== NTP pyrophosphohydrolase MazG-like domain-containing protein (SAUSA300_1350) in Staphylococcus aureus ==

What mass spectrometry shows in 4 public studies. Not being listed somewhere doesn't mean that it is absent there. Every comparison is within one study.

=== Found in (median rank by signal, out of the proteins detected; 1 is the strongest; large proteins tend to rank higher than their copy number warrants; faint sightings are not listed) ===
  cultured cells — #710 of 1600 (4 studies, 510 to 1100)

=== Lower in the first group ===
  6 µM L15 (5 h) vs DMSO, in Staphylococcus aureus USA300 Lac (JE2) cells: 3.1x (n=4)
  cefazolin (16 µg/mL) vs untreated, in Staphylococcus aureus USA300 JE2 cultures in BHI broth: 1.6x (n=3)